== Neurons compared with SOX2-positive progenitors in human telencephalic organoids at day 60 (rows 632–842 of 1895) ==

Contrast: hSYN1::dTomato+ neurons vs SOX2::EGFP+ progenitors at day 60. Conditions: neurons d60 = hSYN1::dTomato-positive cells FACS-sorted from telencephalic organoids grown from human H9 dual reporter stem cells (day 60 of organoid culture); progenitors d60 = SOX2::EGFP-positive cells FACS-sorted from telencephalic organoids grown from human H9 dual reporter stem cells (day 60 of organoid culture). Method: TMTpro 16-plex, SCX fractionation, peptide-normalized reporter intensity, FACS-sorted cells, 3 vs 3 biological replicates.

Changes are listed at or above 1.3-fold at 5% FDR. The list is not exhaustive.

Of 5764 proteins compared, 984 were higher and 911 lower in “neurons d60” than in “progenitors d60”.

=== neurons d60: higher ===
{"gene_name": "RAPGEF1", "fold_change": "1.7x"}
{"gene_name": "OPTN", "fold_change": "1.7x"}
{"gene_name": "VHL", "fold_change": "1.7x"}
{"gene_name": "EVI5L", "fold_change": "1.7x"}
{"gene_name": "DPF1", "fold_change": "1.7x"}
{"gene_name": "HMGA1", "fold_change": "1.7x"}
{"gene_name": "RC3H2", "fold_change": "1.7x"}
{"gene_name": "MTFR1L", "fold_change": "1.7x"}
{"gene_name": "SLC25A14", "fold_change": "1.7x"}
{"gene_name": "TMEM121B", "fold_change": "1.7x"}
{"gene_name": "MTFMT", "fold_change": "1.7x"}
{"gene_name": "PNMA8B", "fold_change": "1.7x"}
{"gene_name": "PRRT2", "fold_change": "1.7x"}
{"gene_name": "RAB39B", "fold_change": "1.7x"}
{"gene_name": "LYRM7", "fold_change": "1.7x"}
{"gene_name": "GSDME", "fold_change": "1.7x"}
{"gene_name": "RANBP6", "fold_change": "1.7x"}
{"gene_name": "PDF", "fold_change": "1.7x"}
{"gene_name": "TMEM126A", "fold_change": "1.7x"}
{"gene_name": "SRGAP2", "fold_change": "1.7x"}
{"gene_name": "VDAC2", "fold_change": "1.7x"}
{"gene_name": "CELF2", "fold_change": "1.7x"}
{"gene_name": "NDUFAF4", "fold_change": "1.7x"}
{"gene_name": "MIEN1", "fold_change": "1.7x"}
{"gene_name": "SYNRG", "fold_change": "1.7x"}
{"gene_name": "COTL1", "fold_change": "1.7x"}
{"gene_name": "RALYL", "fold_change": "1.7x"}
{"gene_name": "FEZF2", "fold_change": "1.7x"}
{"gene_name": "DOCK3", "fold_change": "1.7x"}
{"gene_name": "NFIX", "fold_change": "1.7x"}
{"gene_name": "ACOT13", "fold_change": "1.7x"}
{"gene_name": "IDH3A", "fold_change": "1.7x"}
{"gene_name": "LMBRD2", "fold_change": "1.7x"}
{"gene_name": "CHCHD6", "fold_change": "1.7x"}
{"gene_name": "TMED8", "fold_change": "1.7x"}
{"gene_name": "PDXP", "fold_change": "1.7x"}
{"gene_name": "NAP1L5", "fold_change": "1.7x"}
{"gene_name": "VDAC3", "fold_change": "1.7x"}
{"gene_name": "SYNGR1", "fold_change": "1.7x"}
{"gene_name": "PAK3", "fold_change": "1.7x"}
{"gene_name": "ATP5MK", "fold_change": "1.7x"}
{"gene_name": "ISCA1", "fold_change": "1.7x"}
{"gene_name": "ATCAY", "fold_change": "1.7x"}
{"gene_name": "DPYSL3", "fold_change": "1.7x"}
{"gene_name": "TRIM3", "fold_change": "1.7x"}
{"gene_name": "DIP2C", "fold_change": "1.6x"}
{"gene_name": "LSM11", "fold_change": "1.6x"}
{"gene_name": "HAGH", "fold_change": "1.6x"}
{"gene_name": "ABHD10", "fold_change": "1.6x"}
{"gene_name": "DLGAP4", "fold_change": "1.6x"}
{"gene_name": "PPM1E", "fold_change": "1.6x"}
{"gene_name": "FAM110B", "fold_change": "1.6x"}
{"gene_name": "ACAT1", "fold_change": "1.6x"}
{"gene_name": "NIPSNAP1", "fold_change": "1.6x"}
{"gene_name": "MADD", "fold_change": "1.6x"}
{"gene_name": "ATP6V1B2", "fold_change": "1.6x"}
{"gene_name": "NEFM", "fold_change": "1.6x"}
{"gene_name": "SMAP2", "fold_change": "1.6x"}
{"gene_name": "SCAI", "fold_change": "1.6x"}
{"gene_name": "TIPRL", "fold_change": "1.6x"}
{"gene_name": "ACADSB", "fold_change": "1.6x"}
{"gene_name": "KGD4", "fold_change": "1.6x"}
{"gene_name": "NFASC", "fold_change": "1.6x"}
{"gene_name": "NDUFB5", "fold_change": "1.6x"}
{"gene_name": "OGDH", "fold_change": "1.6x"}
{"gene_name": "RRAGB", "fold_change": "1.6x"}
{"gene_name": "IDH3B", "fold_change": "1.6x"}
{"gene_name": "SIPA1L1", "fold_change": "1.6x"}
{"gene_name": "NOVA2", "fold_change": "1.6x"}
{"gene_name": "APP", "fold_change": "1.6x"}
{"gene_name": "PTMS", "fold_change": "1.6x"}
{"gene_name": "COL3A1", "fold_change": "1.6x"}
{"gene_name": "NDUFB1", "fold_change": "1.6x"}
{"gene_name": "TNRC6C", "fold_change": "1.6x"}
{"gene_name": "CLPP", "fold_change": "1.6x"}
{"gene_name": "ASAH1", "fold_change": "1.6x"}
{"gene_name": "RTCA", "fold_change": "1.6x"}
{"gene_name": "IGSF3", "fold_change": "1.6x"}
{"gene_name": "SLC1A2", "fold_change": "1.6x"}
{"gene_name": "KIAA0930", "fold_change": "1.6x"}
{"gene_name": "OPA1", "fold_change": "1.6x"}
{"gene_name": "CAMK2G", "fold_change": "1.6x"}
{"gene_name": "NDUFB3", "fold_change": "1.6x"}
{"gene_name": "AHDC1", "fold_change": "1.6x"}
{"gene_name": "PPM1L", "fold_change": "1.6x"}
{"gene_name": "ATP6V1C1", "fold_change": "1.6x"}
{"gene_name": "MTCH2", "fold_change": "1.6x"}
{"gene_name": "ATP6V1F", "fold_change": "1.6x"}
{"gene_name": "FARSB", "fold_change": "1.6x"}
{"gene_name": "C18orf32", "fold_change": "1.6x"}
{"gene_name": "INPP5F", "fold_change": "1.6x"}
{"gene_name": "GSK3A", "fold_change": "1.6x"}
{"gene_name": "SMIM13", "fold_change": "1.6x"}
{"gene_name": "GRB2", "fold_change": "1.6x"}
{"gene_name": "CPNE4", "fold_change": "1.6x"}
{"gene_name": "CHD3", "fold_change": "1.6x"}
{"gene_name": "VLDLR", "fold_change": "1.6x"}
{"gene_name": "APLP1", "fold_change": "1.6x"}
{"gene_name": "LONRF2", "fold_change": "1.6x"}
{"gene_name": "SAT2", "fold_change": "1.6x"}
{"gene_name": "GUK1", "fold_change": "1.6x"}
{"gene_name": "NDUFS5", "fold_change": "1.6x"}
{"gene_name": "CNTN1", "fold_change": "1.6x"}
{"gene_name": "ARL6", "fold_change": "1.6x"}
{"gene_name": "CLTA", "fold_change": "1.6x"}
{"gene_name": "ATP5PF", "fold_change": "1.6x"}

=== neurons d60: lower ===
{"gene": "CUL4A", "fold_change": "1.8x"}
{"gene": "KDM3A", "fold_change": "1.8x"}
{"gene": "PIK3C2A", "fold_change": "1.8x"}
{"gene": "NFKB2", "fold_change": "1.8x"}
{"gene": "VAV2", "fold_change": "1.8x"}
{"gene": "RNASEH2A", "fold_change": "1.8x"}
{"gene": "SPOUT1", "fold_change": "1.8x"}
{"gene": "NEMP1", "fold_change": "1.8x"}
{"gene": "CRYL1", "fold_change": "1.8x"}
{"gene": "CNN3", "fold_change": "1.8x"}
{"gene": "TSPAN6", "fold_change": "1.8x"}
{"gene": "JPT2", "fold_change": "1.8x"}
{"gene": "ARHGAP17", "fold_change": "1.8x"}
{"gene": "EFHD2", "fold_change": "1.8x"}
{"gene": "PRKCB", "fold_change": "1.8x"}
{"gene": "TCF3", "fold_change": "1.8x"}
{"gene": "PARD3", "fold_change": "1.8x"}
{"gene": "DNTTIP1", "fold_change": "1.8x"}
{"gene": "CAST", "fold_change": "1.8x"}
{"gene": "PM20D2", "fold_change": "1.8x"}
{"gene": "SELENOO", "fold_change": "1.8x"}
{"gene": "CENPL", "fold_change": "1.8x"}
{"gene": "HNMT", "fold_change": "1.8x"}
{"gene": "INPPL1", "fold_change": "1.8x"}
{"gene": "ZC3HAV1L", "fold_change": "1.8x"}
{"gene": "BAZ1A", "fold_change": "1.8x"}
{"gene": "EFS", "fold_change": "1.8x"}
{"gene": "MTFR1", "fold_change": "1.8x"}
{"gene": "MSH6", "fold_change": "1.8x"}
{"gene": "CPNE3", "fold_change": "1.8x"}
{"gene": "CHD1L", "fold_change": "1.8x"}
{"gene": "KNTC1", "fold_change": "1.8x"}
{"gene": "CHEK2", "fold_change": "1.8x"}
{"gene": "AKAP12", "fold_change": "1.7x"}
{"gene": "PDK3", "fold_change": "1.7x"}
{"gene": "MYO9B", "fold_change": "1.7x"}
{"gene": "KPNA2", "fold_change": "1.7x"}
{"gene": "STON2", "fold_change": "1.7x"}
{"gene": "POU3F3", "fold_change": "1.7x"}
{"gene": "MCMBP", "fold_change": "1.7x"}
{"gene": "MAPK14", "fold_change": "1.7x"}
{"gene": "AFG2A", "fold_change": "1.7x"}
{"gene": "PIR", "fold_change": "1.7x"}
{"gene": "SFXN5", "fold_change": "1.7x"}
{"gene": "AS3MT", "fold_change": "1.7x"}
{"gene": "COA4", "fold_change": "1.7x"}
{"gene": "PSPH", "fold_change": "1.7x"}
{"gene": "RAB8B", "fold_change": "1.7x"}
{"gene": "ALDH7A1", "fold_change": "1.7x"}
{"gene": "ZNF516", "fold_change": "1.7x"}
{"gene": "CIP2A", "fold_change": "1.7x"}
{"gene": "ERLIN1", "fold_change": "1.7x"}
{"gene": "ATM", "fold_change": "1.7x"}
{"gene": "VEZF1", "fold_change": "1.7x"}
{"gene": "ECI1", "fold_change": "1.7x"}
{"gene": "PDLIM7", "fold_change": "1.7x"}
{"gene": "FNDC3A", "fold_change": "1.7x"}
{"gene": "STXBP3", "fold_change": "1.7x"}
{"gene": "H1-2", "fold_change": "1.7x"}
{"gene": "DDX54", "fold_change": "1.7x"}
{"gene": "DOCK1", "fold_change": "1.7x"}
{"gene": "CEP192", "fold_change": "1.7x"}
{"gene": "NSMCE4A", "fold_change": "1.7x"}
{"gene": "SMAD5", "fold_change": "1.7x"}
{"gene": "HIRIP3", "fold_change": "1.7x"}
{"gene": "SP2", "fold_change": "1.7x"}
{"gene": "IVNS1ABP", "fold_change": "1.7x"}
{"gene": "SELENBP1", "fold_change": "1.7x"}
{"gene": "TXNDC12", "fold_change": "1.7x"}
{"gene": "CUX1", "fold_change": "1.7x"}
{"gene": "TBL1X", "fold_change": "1.7x"}
{"gene": "CAPG", "fold_change": "1.7x"}
{"gene": "TMA16", "fold_change": "1.7x"}
{"gene": "P3H1", "fold_change": "1.7x"}
{"gene": "STAT5B", "fold_change": "1.7x"}
{"gene": "RAVER2", "fold_change": "1.7x"}
{"gene": "CRABP2", "fold_change": "1.7x"}
{"gene": "GPX7", "fold_change": "1.7x"}
{"gene": "PSME1", "fold_change": "1.7x"}
{"gene": "EPB41L5", "fold_change": "1.7x"}
{"gene": "HDAC9", "fold_change": "1.7x"}
{"gene": "GCA", "fold_change": "1.7x"}
{"gene": "SCRIB", "fold_change": "1.7x"}
{"gene": "RCC2", "fold_change": "1.7x"}
{"gene": "PODXL", "fold_change": "1.7x"}
{"gene": "SSNA1", "fold_change": "1.7x"}
{"gene": "POGLUT3", "fold_change": "1.7x"}
{"gene": "ISYNA1", "fold_change": "1.7x"}
{"gene": "IKBIP", "fold_change": "1.7x"}
{"gene": "PLOD2", "fold_change": "1.7x"}
{"gene": "UBE2T", "fold_change": "1.7x"}
{"gene": "EYA3", "fold_change": "1.7x"}
{"gene": "PLCD1", "fold_change": "1.7x"}
{"gene": "OARD1", "fold_change": "1.7x"}
{"gene": "MAP4", "fold_change": "1.7x"}
{"gene": "C3orf38", "fold_change": "1.7x"}
{"gene": "NEK9", "fold_change": "1.6x"}
{"gene": "CUL7", "fold_change": "1.6x"}
{"gene": "CA2", "fold_change": "1.6x"}
{"gene": "POC1A", "fold_change": "1.6x"}
{"gene": "DCTD", "fold_change": "1.6x"}
{"gene": "TTC38", "fold_change": "1.6x"}
{"gene": "SPTLC1", "fold_change": "1.6x"}
{"gene": "BAZ2B", "fold_change": "1.6x"}
{"gene": "MSH2", "fold_change": "1.6x"}